**cobQ – Cobyric acid synthase, Pseudomonas putida**

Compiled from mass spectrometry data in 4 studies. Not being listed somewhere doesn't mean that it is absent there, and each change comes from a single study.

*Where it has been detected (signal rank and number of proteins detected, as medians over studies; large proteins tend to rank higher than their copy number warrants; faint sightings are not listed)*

- cultured cells — no. 2000 of 3000 (2 studies, 1500 to 2500)

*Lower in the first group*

- Pseudomonas putida KT2440 engineered strain 2595; 48 h vs 8 h in tubes: quantified only in tube 8 h (n=3)
- rhamnolipid-producing Pseudomonas putida JAG1 (KT2440 derivative) cells grown in M9 mineral medium; acetate vs glucose as sole carbon source: 1.6× (n=5)